RE04130p (Dmel\CG15739) in Drosophila melanogaster

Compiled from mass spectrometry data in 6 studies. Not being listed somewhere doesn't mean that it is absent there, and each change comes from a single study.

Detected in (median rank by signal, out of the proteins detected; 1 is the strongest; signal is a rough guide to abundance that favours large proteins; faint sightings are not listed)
- testis | rank 1200 of 5700 (1 study)
- head | rank 1600 of 5300 (3 studies, 1400 to 2300)
- midgut | rank 1400 of 2400 (1 study)

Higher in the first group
- fat body of third instar Drosophila melanogaster larvae | POLγ exonuclease-deficient mtDNA mutator vs tamas wild-type control | 5.6× (n=4)